== Lipids in microdissected lung airways of female BALB/c control mice, negative-mode LC-MS ==

Airways were blunt-dissected from the right lung lobes of adult female BALB/c mice that received intranasal vehicle and breathed filtered air, the control arm of an allergen and ozone study. Lipid extracts were analysed by reversed-phase LC-MS in negative ion mode. This mode favours acidic phospholipids, ethanolamine phospholipids and free fatty acids.

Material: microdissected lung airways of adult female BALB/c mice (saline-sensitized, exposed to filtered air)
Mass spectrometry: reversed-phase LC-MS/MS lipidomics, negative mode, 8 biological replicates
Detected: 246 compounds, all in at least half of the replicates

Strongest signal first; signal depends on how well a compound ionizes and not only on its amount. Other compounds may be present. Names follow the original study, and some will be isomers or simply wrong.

Name,Seen in
PI 18:0_20:4,8/8
FA 18:1,8/8
SM 34:1,8/8
PE 18:0_20:4,8/8
FA 20:4,8/8
PS 18:0_22:6,8/8
PS 18:0_20:4,8/8
PS 18:0_18:1,8/8
PC 36:4,8/8
PG 16:0_18:1,8/8
PE O-18:1_22:6,8/8
PI 16:0_20:4,8/8
PE 16:0_22:6,8/8
Cer 18:1;O2/16:0,8/8
PE 18:0_22:6,8/8
PE O-16:1_18:1,8/8
PE 18:0_18:1,8/8
PE 16:0_20:4,8/8
PG 16:0_18:2,8/8
PE O-18:2_22:6,8/8
ST 27:1,8/8
PI 18:1_20:4,8/8
PS 18:0_22:5,8/8
PE O-18:1_22:4,8/8
PE 18:1_20:4,8/8
PS 18:0_18:2,8/8
PC 33:1,8/8
SM 36:1,8/8
PS 18:0_22:4,8/8
PE 18:0_18:2,8/8
PE O-18:1_22:5,8/8
PS 18:0_20:3,8/8
PI 16:0_22:6,8/8
PC O-16:1_16:0,8/8
PC 35:4,8/8
PI 18:0_22:4,8/8
PG 16:0_20:4,8/8
FA 22:5,8/8
PI 18:0_22:6,8/8
PG 16:0_22:6,8/8
FA 16:1,8/8
PC 37:4,8/8
FA 22:4,8/8
PE 18:1_18:1,8/8
Cer 41:1;O2,8/8
PC 35:1,8/8
PE O-18:2_22:4,8/8
PE 18:1_18:2,8/8
FA 20:3,8/8
PC 35:2,8/8
FA 20:1,8/8
PE O-20:1_20:4,8/8
PE 18:0_20:3,8/8
PI 16:0_18:2,8/8
SM 34:0,8/8
LPE 18:0,8/8
GlcCer 38:1;O2,8/8
PE O-18:2_22:5,8/8
PG 16:0_16:1,8/8
Cer 42:2;O2,8/8
PS 16:0_18:1,8/8
PC P-38:4;O,8/8
PI 18:0_22:5,8/8
PE O-16:1_20:5,8/8
PE O-20:1_22:6,8/8
CL 18:1_18:2_18:2_18:2,8/8
PG 16:0_22:5,8/8
LPE 16:0,8/8
PI 18:1_18:2,8/8
PE 18:0_20:5,8/8
PC O-16:1_22:6,8/8
PE O-18:3_20:4,8/8
SM 37:1;O2,8/8
FA 18:2,8/8
PG 18:0_20:4,8/8
PE O-17:1_20:4,8/8
PG 22:6_22:6,8/8
LPE 20:4,8/8
PE 16:0_20:5,8/8
CL 18:1_18:1_18:2_18:2,8/8
FA 20:5,8/8
FA 24:1,8/8
PG 18:0_18:1,8/8
PE O-18:0_22:4,8/8
PS 16:0_22:6,8/8
Cer 39:1;O2,8/8
PG 17:0_18:1,8/8
PC O-16:1_18:1,8/8
PE O-17:1_22:6,8/8
PI 18:0_20:5,8/8
PI 16:0_22:4,8/8
PE O-18:3_22:6,8/8
PS 16:0_20:4,8/8
SM 41:2;O2,8/8
PE O-16:1_24:4,8/8
PI 17:0_20:4,8/8
FA 18:3,8/8
PG 18:1_22:6,8/8
CL 18:2_18:2_18:2_18:2,8/8
SM 40:1;O2,8/8
PG 18:1_18:2,8/8
SM 36:2,8/8
LPE 22:6,8/8
SM 36:0,8/8
GlcCer 41:1;O2,8/8
PE 18:2_20:4,8/8
FA 19:1,8/8
SM 33:1,8/8
PS 18:0_20:2,8/8
Cer 18:2;O2/18:0,8/8
PG 18:2_22:6,8/8
PS 24:0_18:1,8/8
PS 18:1_22:1,8/8
PC O-16:1_18:2,8/8
PE O-16:2_20:4,8/8
LPI 18:0,8/8
PS 22:0_18:1,8/8
PC 38:5,8/8
PE O-18:0_22:5,8/8
PE O-20:1_22:5,8/8
PE O-16:1_16:1,8/8
PI O-18:1_20:4,8/8
FA 24:4,8/8
PS 18:1_22:6,8/8
PE 16:0_16:1,8/8
PE O-18:1_16:0,8/8
PE 18:0_20:2,8/8
PG 16:0_20:5,8/8
PG 18:1_18:1,8/8
SM 38:2,8/8
PE 16:0_16:0,8/8
FA 22:6;O,8/8
PE 18:0_20:1,8/8
PG 14:0_16:0,8/8
PI 18:1_22:6,8/8
PA 18:0_20:4,8/8
PE 24:0_18:1,8/8
PE O-16:0_18:1,8/8
PG 20:4_22:6,8/8
PS 16:0_18:2,8/8
PS 18:0_20:5,8/8
PS 18:0_24:0,8/8
Cer 40:1;O2,8/8
Cer 18:1;O2/24:0,8/8
PC 36:5,8/8
CL 18:1_18:2_18:2_22:6,8/8
PE O-17:1_22:4,8/8
LPE 22:4,8/8
LPE 18:1,8/8
FA 24:2,8/8
PE 16:0_18:0,8/8
PG 18:0_20:3,8/8
PE 16:1_20:4,8/8
PI 16:0_20:5,8/8
PS 20:4_20:4,8/8
PE 17:0_22:6,8/8
PG 18:1_20:4,8/8
PE 16:0_18:3,8/8
PI 18:1_22:5,8/8
CL 18:2_18:2_18:2_20:3,8/8
CL 16:0_18:1_18:1_18:2,8/8
PA 16:0_16:0,8/8
PA 16:0_20:4,8/8
PI 16:0_16:0,8/8
PG 22:5_22:6,8/8
FA 22:2,8/8
PS 16:0_16:0,8/8
PG 18:0_22:6,7/8
PI O-16:0_20:4,8/8
FA 18:5,8/8
PC O-16:0_18:2,8/8
PE 16:1_18:2,8/8
PE 17:0_18:1,8/8
PE 18:0_24:5,8/8
PE O-20:3_22:6,8/8
PA 16:0_18:2,8/8
FA 20:1;O2,8/8
PE O-19:1_20:4,8/8
PE 22:0_18:1,8/8
PI O-16:0_22:6,8/8
PE 18:1_22:1,8/8
FA 22:3,8/8
PE O-17:1_22:5,8/8
PS 18:1_18:2,8/8
PE 18:0_24:4,8/8
CL 18:1_18:2_18:1_20:3,8/8
PA 16:0_16:1,8/8
SM 38:1;O2,8/8
ST 28:1,8/8
PG 18:2_18:2,8/8
PE P-36:4;O,8/8
CL 18:1_18:1_18:1_18:2,8/8
PE O-18:1_22:3,8/8
PE 18:1_24:1,8/8
FA 24:5,8/8
PC O-16:0_16:1,8/8
PE O-18:3_22:5,8/8
PE P-40:6;O3,8/8
Cer 18:2;O2/24:1,8/8
PE 18:0_22:3,8/8
PI 16:0_20:3,8/8
PS 16:0_16:1,8/8
PE 19:0_20:4,8/8
SM 40:2;O2,8/8
PE O-14:1_20:4,8/8
PG 18:1_22:5,8/8
PG 16:0_18:3,8/8
PC O-18:1_22:6,8/8
LPS 18:0,8/8
SM 39:2;O2,8/8
HexCer 16:1;O2/24:0;O,8/8
SM 34:2,8/8
LPI 20:4,8/8
PE 22:0_20:4,8/8
PC 38:3,8/8
LPC 24:0,8/8
PG 22:4_22:6,8/8
LPG 16:0,8/8
PE O-18:1_24:6,8/8
LPC 17:0,8/8
PE O-19:1_22:6,8/8
PI O-18:0_20:4,7/8
PG 20:3_22:6,8/8
SM 40:3,8/8
LPC O-16:0,8/8
CL 18:2_18:2_18:2_20:4,6/8
CL 18:1_18:1_18:2_20:3,7/8
LPC 20:4,8/8
CL 18:1_18:2_18:2_20:4,7/8
CL 16:1_18:2_18:2_18:2,8/8
SM 43:2;O2,8/8
PE 17:0_18:2,8/8
Cer 40:2;O2,8/8
Cer 43:1;O2,8/8
PC 40:4,8/8
PG 20:5_22:6,8/8
LPC 20:0,8/8
Cer 34:0;O2,8/8
PE 36:4;O,8/8
Cer 32:1;O2,8/8
PC 36:4;O,7/8
PC 38:6,6/8
FA 18:3;O,7/8
PC 38:4,6/8
GlcCer 18:1;O2/22:0,7/8
LPC 16:1,6/8

Arachidonate-containing phospholipids lead, with PI 18:0_20:4 and PE 18:0_20:4 near the top. Free oleic and arachidonic acids and many stearoyl-containing phosphatidylserines are also prominent, as are ether-linked PE species typical of plasmalogen-rich membranes. Mitochondrial cardiolipins are detected at lower levels.